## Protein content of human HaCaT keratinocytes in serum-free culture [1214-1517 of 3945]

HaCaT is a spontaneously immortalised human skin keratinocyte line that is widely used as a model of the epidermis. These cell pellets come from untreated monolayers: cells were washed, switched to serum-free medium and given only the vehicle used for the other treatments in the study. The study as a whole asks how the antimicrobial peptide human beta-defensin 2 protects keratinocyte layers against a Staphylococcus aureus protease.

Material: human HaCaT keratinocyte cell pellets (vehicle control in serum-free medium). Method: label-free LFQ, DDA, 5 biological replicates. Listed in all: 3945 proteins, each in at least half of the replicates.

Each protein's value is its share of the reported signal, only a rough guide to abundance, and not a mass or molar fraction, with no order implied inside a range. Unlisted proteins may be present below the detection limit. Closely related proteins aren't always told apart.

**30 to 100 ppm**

| gene name | name |
| --- | --- |
| ABI1 | Abl interactor 1 |
| ACAA1 | 3-ketoacyl-CoA thiolase, peroxisomal |
| ACSL1 | Long-chain-fatty-acid--CoA ligase 1 |
| ACTR1A | Alpha-centractin |
| ADAM10 | Disintegrin and metalloproteinase domain-containing protein 10 |
| AFAP1L2 | Actin filament-associated protein 1-like 2 |
| AFG3L2 | Mitochondrial inner membrane m-AAA protease component AFG3L2 |
| AHCTF1 | Protein ELYS |
| AIMP2 | Aminoacyl tRNA synthase complex-interacting multifunctional protein 2 |
| AK3 | GTP:AMP phosphotransferase AK3, mitochondrial |
| AKR7A2 | Aflatoxin B1 aldehyde reductase member 2 |
| ALDH16A1 | Aldehyde dehydrogenase family 16 member A1 |
| AP1B1 | AP-1 complex subunit beta-1 |
| AP3B1 | AP-3 complex subunit beta-1 |
| APRT | Adenine phosphoribosyltransferase |
| ARF1/ARF3 | ADP-ribosylation factor 1 |
| ARHGEF1 | Rho guanine nucleotide exchange factor 1 |
| ARPC1B | Actin-related protein 2/3 complex subunit 1B |
| ARPC5L | Actin-related protein 2/3 complex subunit 5-like protein |
| ASAP2 | Arf-GAP with SH3 domain, ANK repeat and PH domain-containing protein 2 |
| ATP5F1D | ATP synthase F(1) complex subunit delta, mitochondrial |
| ATP6V1H | V-type proton ATPase subunit H |
| ATXN2L | Ataxin-2-like protein |
| BACC1 | BPTF-associated chromatin complex component 1 |
| BAG3 | BAG family molecular chaperone regulator 3 |
| BCAM | Basal cell adhesion molecule |
| BLVRA | Biliverdin reductase A |
| BTF3 | Transcription factor BTF3 |
| BZW2 | eIF5-mimic protein 1 |
| CAPN2 | Calpain-2 catalytic subunit |
| CAPNS2 | Calpain small subunit 2 |
| CAPZA2 | F-actin-capping protein subunit alpha-2 |
| CARHSP1 | Calcium-regulated heat-stable protein 1 |
| CBFB | Core-binding factor subunit beta |
| CCDC47 | PAT complex subunit CCDC47 |
| CCDC6 | Coiled-coil domain-containing protein 6 |
| CD2AP | CD2-associated protein |
| CD59 | CD59 glycoprotein |
| CLIC3 | Chloride intracellular channel protein 3 |
| CLIC4 | Chloride intracellular channel protein 4 |
| CLIP1 | CAP-Gly domain-containing linker protein 1 |
| CLPX | ATP-dependent clpX-like chaperone, mitochondrial |
| COPS3 | COP9 signalosome complex subunit 3 |
| COPS5 | COP9 signalosome complex subunit 5 |
| COPS6 | COP9 signalosome complex subunit 6 |
| CPSF7 | Cleavage and polyadenylation specificity factor subunit 7 |
| CPT1A | Carnitine O-palmitoyltransferase 1, liver isoform |
| CRKL | Crk-like protein |
| CROCC | Rootletin |
| CRYZ | Quinone oxidoreductase |
| CSDE1 | Cold shock domain-containing protein E1 |
| CSRP1 | Cysteine and glycine-rich protein 1 |
| CTNNBL1 | Beta-catenin-like protein 1 |
| CTPS1 | CTP synthase 1 |
| CTSC | Dipeptidyl peptidase 1 |
| CTSH | Pro-cathepsin H |
| CUL1 | Cullin-1 |
| CUL3 | Cullin-3 |
| CYB5R1 | NADH-cytochrome b5 reductase 1 |
| DCXR | L-xylulose reductase |
| DDB2 | DNA damage-binding protein 2 |
| DDX18 | ATP-dependent RNA helicase DDX18 |
| DDX27 | Probable ATP-dependent RNA helicase DDX27 |
| DDX42 | ATP-dependent RNA helicase DDX42 |
| DHRS1 | Dehydrogenase/reductase SDR family member 1 |
| DIABLO | Diablo IAP-binding mitochondrial protein |
| DNAJC13 | DnaJ homolog subfamily C member 13 |
| DSC2 | Desmocollin-2 |
| DSG1 | Desmoglein-1 |
| DTYMK | Thymidylate kinase |
| DUOX1 | Dual oxidase 1 |
| DYNC1I2 | Cytoplasmic dynein 1 intermediate chain 2 |
| DYNC1LI2 | Cytoplasmic dynein 1 light intermediate chain 2 |
| EBNA1BP2 | Probable rRNA-processing protein EBP2 |
| ECI2 | Enoyl-CoA delta isomerase 2 |
| EIF3M | Eukaryotic translation initiation factor 3 subunit M |
| EIF4E | Eukaryotic translation initiation factor 4E |
| ENAH | Protein enabled homolog |
| ENSA | Alpha-endosulfine |
| ERLIN2 | Erlin-2 |
| ESRP1 | Epithelial splicing regulatory protein 1 |
| ETF1 | Eukaryotic peptide chain release factor subunit 1 |
| ETHE1 | Persulfide dioxygenase ETHE1, mitochondrial |
| FAM98B | Protein FAM98B |
| FBP1 | Fructose-1,6-bisphosphatase 1 |
| FDPS | Farnesyl pyrophosphate synthase |
| FIP1L1 | Pre-mRNA 3'-end-processing factor FIP1 |
| FKBP15 | FK506-binding protein 15 |
| FLII | Protein flightless-1 homolog |
| FUS | RNA-binding protein FUS |
| G3BP2 | Ras GTPase-activating protein-binding protein 2 |
| GALE | UDP-glucose 4-epimerase |
| GALNT2 | Polypeptide N-acetylgalactosaminyltransferase 2 |
| GAR1 | H/ACA ribonucleoprotein complex subunit 1 |
| GCLC | Glutamate--cysteine ligase catalytic subunit |
| GFUS | GDP-L-fucose synthase |
| GLG1 | Golgi apparatus protein 1 |
| GNPDA1 | Glucosamine-6-phosphate deaminase 1 |
| GNPNAT1 | Glucosamine 6-phosphate N-acetyltransferase |
| GOLGA2 | Golgin subfamily A member 2 |
| GPNMB | Transmembrane glycoprotein NMB |
| GPS1 | COP9 signalosome complex subunit 1 |
| GRIPAP1 | GRIP1-associated protein 1 |
| GTF2F1 | General transcription factor IIF subunit 1 |
| GTF2F2 | General transcription factor IIF subunit 2 |
| GTPBP4 | GTP-binding protein 4 |
| H2AX | Histone H2AX |
| HEXB | Beta-hexosaminidase subunit beta |
| HGS | Hepatocyte growth factor-regulated tyrosine kinase substrate |
| HMGCL | Hydroxymethylglutaryl-CoA lyase, mitochondrial |
| HOOK3 | Protein Hook homolog 3 |
| HSPA2 | Heat shock-related 70 kDa protein 2 |
| HTATSF1 | 17S U2 SnRNP complex component HTATSF1 |
| IGBP1 | Immunoglobulin-binding protein 1 |
| ILK | Scaffold protein ILK |
| IMUP | Immortalization up-regulated protein |
| IST1 | IST1 homolog |
| ITGA3 | Integrin alpha-3 |
| ITPR3 | Inositol 1,4,5-trisphosphate-gated calcium channel ITPR3 |
| JPT1 | Jupiter microtubule associated homolog 1 |
| KGD4 | Alpha-ketoglutarate dehydrogenase component 4 |
| KIAA1217 | Sickle tail protein homolog |
| KLF5 | Krueppel-like factor 5 |
| KPNA6 | Importin subunit alpha-7 |
| LPP | Lipoma-preferred partner |
| LSM7 | U6 snRNA-associated Sm-like protein LSm7 |
| LSM8 | U6 snRNA-associated Sm-like protein LSm8 |
| MAGOHB | Protein mago nashi homolog 2 |
| MANF | Mesencephalic astrocyte-derived neurotrophic factor |
| MAPK1 | Mitogen-activated protein kinase 1 |
| MBNL1 | Muscleblind-like protein 1 |
| MCCC2 | Methylcrotonoyl-CoA carboxylase beta chain, mitochondrial |
| ME2 | NAD-dependent malic enzyme, mitochondrial |
| MEAK7 | MTOR-associated protein MEAK7 |
| MISP | Mitotic interactor and substrate of PLK1 |
| MPP7 | MAGUK p55 subfamily member 7 |
| MRI1 | Methylthioribose-1-phosphate isomerase |
| MRPL13 | Large ribosomal subunit protein uL13m |
| MRPL17 | Large ribosomal subunit protein bL17m |
| MRPL3 | Large ribosomal subunit protein uL3m |
| MRPL4 | Large ribosomal subunit protein uL4m |
| MRPL45 | Large ribosomal subunit protein mL45 |
| MRPL50 | Large ribosomal subunit protein mL50 |
| MRPS7 | Small ribosomal subunit protein uS7m |
| MRTO4 | mRNA turnover protein 4 homolog |
| MT-ATP8 | ATP synthase F(0) complex subunit 8 |
| MTREX | Exosome RNA helicase MTR4 |
| MVD | Diphosphomevalonate decarboxylase |
| MYDGF | Myeloid-derived growth factor |
| MYG1 | MYG1 exonuclease |
| NAA10 | N-alpha-acetyltransferase 10 |
| NAA15 | N-alpha-acetyltransferase 15, NatA auxiliary subunit |
| NAA50 | N-alpha-acetyltransferase 50 |
| NAE1 | NEDD8-activating enzyme E1 regulatory subunit |
| NAPRT | Nicotinate phosphoribosyltransferase |
| NAT10 | RNA cytidine acetyltransferase |
| NAXE | NAD(P)H-hydrate epimerase |
| NCSTN | Nicastrin |
| NDRG3 | Protein NDRG3 |
| NDUFA10 | NADH dehydrogenase [ubiquinone] 1 alpha subcomplex subunit 10, mitochondrial |
| NDUFA13 | NADH dehydrogenase [ubiquinone] 1 alpha subcomplex subunit 13 |
| NDUFA7 | NADH dehydrogenase [ubiquinone] 1 alpha subcomplex subunit 7 |
| NDUFA9 | NADH dehydrogenase [ubiquinone] 1 alpha subcomplex subunit 9, mitochondrial |
| NDUFB10 | NADH dehydrogenase [ubiquinone] 1 beta subcomplex subunit 10 |
| NDUFS3 | NADH dehydrogenase [ubiquinone] iron-sulfur protein 3, mitochondrial |
| NDUFS8 | NADH dehydrogenase [ubiquinone] iron-sulfur protein 8, mitochondrial |
| NDUFV2 | NADH dehydrogenase [ubiquinone] flavoprotein 2, mitochondrial |
| NIBAN1 | Protein Niban 1 |
| NIPSNAP1 | Protein NipSnap homolog 1 |
| NOLC1 | Nucleolar and coiled-body phosphoprotein 1 |
| NSF | Vesicle-fusing ATPase |
| NUCB2 | Nucleobindin-2 |
| NUCKS1 | Nuclear ubiquitous casein and cyclin-dependent kinase substrate 1 |
| NUDT21 | Cleavage and polyadenylation specificity factor subunit 5 |
| NUP35 | Nucleoporin NUP35 |
| NUP50 | Nuclear pore complex protein Nup50 |
| NUP54 | Nucleoporin p54 |
| NUP62 | Nuclear pore glycoprotein p62 |
| NUP98 | Nuclear pore complex protein Nup98-Nup96 |
| OAS3 | 2'-5'-oligoadenylate synthase 3 |
| OSBP | Oxysterol-binding protein 1 |
| OSTF1 | Osteoclast-stimulating factor 1 |
| PCYT1A | Choline-phosphate cytidylyltransferase A |
| PDAP1 | 28 kDa heat- and acid-stable phosphoprotein |
| PDS5B | Sister chromatid cohesion protein PDS5 homolog B |
| PDXK | Pyridoxal kinase |
| PES1 | Pescadillo homolog |
| PFDN1 | Prefoldin subunit 1 |
| PFDN2 | Prefoldin subunit 2 |
| PFDN6 | Prefoldin subunit 6 |
| PFKM | ATP-dependent 6-phosphofructokinase, muscle type |
| PGRMC1 | Membrane-associated progesterone receptor component 1 |
| PICALM | Phosphatidylinositol-binding clathrin assembly protein |
| PIK3C3 | Phosphatidylinositol 3-kinase catalytic subunit type 3 |
| PLPBP | Pyridoxal phosphate homeostasis protein |
| PLRG1 | Pleiotropic regulator 1 |
| PNPO | Pyridoxine-5'-phosphate oxidase |
| PNPT1 | Polyribonucleotide nucleotidyltransferase 1, mitochondrial |
| POF1B | Protein POF1B |
| POLD3 | DNA polymerase delta subunit 3 |
| POLDIP3 | Polymerase delta-interacting protein 3 |
| POLR2B | DNA-directed RNA polymerase II subunit RPB2 |
| PPID | Peptidyl-prolyl cis-trans isomerase D |
| PPIL1 | Peptidyl-prolyl cis-trans isomerase-like 1 |
| PPP2R2A | Serine/threonine-protein phosphatase 2A 55 kDa regulatory subunit B alpha isoform |
| PREP | Prolyl endopeptidase |
| PRKAA1 | 5'-AMP-activated protein kinase catalytic subunit alpha-1 |
| PRMT5 | Protein arginine N-methyltransferase 5 |
| PRP4K | Serine/threonine-protein kinase PRP4 homolog |
| PRPF3 | U4/U6 small nuclear ribonucleoprotein Prp3 |
| PRPF4 | U4/U6 small nuclear ribonucleoprotein Prp4 |
| PRPS2 | Ribose-phosphate pyrophosphokinase 2 |
| PRPSAP2 | Phosphoribosyl pyrophosphate synthase-associated protein 2 |
| PSMB5 | Proteasome subunit beta type-5 |
| PSMD9 | 26S proteasome non-ATPase regulatory subunit 9 |
| PTGR1 | Prostaglandin reductase 1 |
| PTK7 | Inactive tyrosine-protein kinase 7 |
| PTMA | Prothymosin alpha |
| PURB | Transcriptional regulator protein Pur-beta |
| PYCARD | Apoptosis-associated speck-like protein containing a CARD |
| PYM1 | Partner of Y14 and mago |
| RAB10 | Ras-related protein Rab-10 |
| RABGAP1 | Rab GTPase-activating protein 1 |
| RBM17 | Splicing factor 45 |
| RCN2 | Reticulocalbin-2 |
| RFC2 | Replication factor C subunit 2 |
| RPA2 | Replication protein A 32 kDa subunit |
| RPE | Ribulose-phosphate 3-epimerase |
| RPN2 | Dolichyl-diphosphooligosaccharide--protein glycosyltransferase subunit 2 |
| RRAS2 | Ras-related protein R-Ras2 |
| RTF1 | RNA polymerase-associated protein RTF1 homolog |
| S100A8 | Protein S100-A8 |
| S100P | Protein S100-P |
| SAMHD1 | Deoxynucleoside triphosphate triphosphohydrolase SAMHD1 |
| SAMM50 | Sorting and assembly machinery component 50 homolog |
| SART1 | U4/U6.U5 tri-snRNP-associated protein 1 |
| SART3 | Spliceosome associated factor 3, U4/U6 recycling protein |
| SCAMP1 | Secretory carrier-associated membrane protein 1 |
| SEC16A | Protein transport protein Sec16A |
| SEC22B | Vesicle-trafficking protein SEC22b |
| SEH1L | Nucleoporin SEH1 |
| SEPTIN10 | Septin-10 |
| SEPTIN8 | Septin-8 |
| SF3A2 | Splicing factor 3A subunit 2 |
| SGPL1 | Sphingosine-1-phosphate lyase 1 |
| SGTA | Small glutamine-rich tetratricopeptide repeat-containing protein alpha |
| SHTN1 | Shootin-1 |
| SLC16A1 | Monocarboxylate transporter 1 |
| SLC25A1 | Tricarboxylate transport protein, mitochondrial |
| SLC25A11 | Mitochondrial 2-oxoglutarate/malate carrier protein |
| SNRNP40 | U5 small nuclear ribonucleoprotein 40 kDa protein |
| SNX2 | Sorting nexin-2 |
| SNX3 | Sorting nexin-3 |
| SNX5 | Sorting nexin-5 |
| SOD2 | Superoxide dismutase [Mn], mitochondrial |
| SOX15 | Transcription factor SOX-15 |
| SQSTM1 | Sequestosome-1 |
| SRP68 | Signal recognition particle subunit SRP68 |
| SRPRB | Signal recognition particle receptor subunit beta |
| SRSF10 | Serine/arginine-rich splicing factor 10 |
| SUGT1 | Protein SGT1 homolog |
| SUMF2 | Inactive C-alpha-formylglycine-generating enzyme 2 |
| SUMO1 | Small ubiquitin-related modifier 1 |
| SUN2 | SUN domain-containing protein 2 |
| SUPT5H | Transcription elongation factor SPT5 |
| TEX10 | Testis-expressed protein 10 |
| TFAM | Transcription factor A, mitochondrial |
| THEM6 | Protein THEM6 |
| THOP1 | Thimet oligopeptidase |
| THUMPD1 | THUMP domain-containing protein 1 |
| TIAL1 | Nucleolysin TIAR |
| TIMM13 | Mitochondrial import inner membrane translocase subunit Tim13 |
| TJP1 | Tight junction protein 1 |
| TMEM43 | Transmembrane protein 43 |
| TMX1 | Thioredoxin-related transmembrane protein 1 |
| TNPO1 | Transportin-1 |
| TNS3 | Tensin-3 |
| TPD52 | Tumor protein D52 |
| TPM2 | Tropomyosin beta chain |
| TPP1 | Tripeptidyl-peptidase 1 |
| TPP2 | Tripeptidyl-peptidase 2 |
| TRIP11 | Thyroid receptor-interacting protein 11 |
| TRMT10C | tRNA methyltransferase 10 homolog C |
| TRMT112 | Multifunctional methyltransferase subunit TRM112-like protein |
| TST | Thiosulfate sulfurtransferase |
| TSTD1 | Thiosulfate:glutathione sulfurtransferase |
| TWF1 | Twinfilin-1 |
| U2SURP | U2 snRNP-associated SURP motif-containing protein |
| UBA2 | SUMO-activating enzyme subunit 2 |
| UBA6 | Ubiquitin-like modifier-activating enzyme 6 |
| UBE2M | NEDD8-conjugating enzyme Ubc12 |
| UBE2V2 | Ubiquitin-conjugating enzyme E2 variant 2 |
| UFL1 | E3 UFM1-protein ligase 1 |
| UFM1 | Ubiquitin-fold modifier 1 |
| USP14 | Ubiquitin carboxyl-terminal hydrolase 14 |
| VAMP3 | Vesicle-associated membrane protein 3 |
| VAT1 | Synaptic vesicle membrane protein VAT-1 homolog |
| VPS26A | Vacuolar protein sorting-associated protein 26A |
| VTA1 | Vacuolar protein sorting-associated protein VTA1 homolog |
| WBP11 | WW domain-binding protein 11 |
| WDR12 | Ribosome biogenesis protein WDR12 |
| XPNPEP1 | Xaa-Pro aminopeptidase 1 |
| ZNF185 | Zinc finger protein 185 |
| ZYX | Zyxin |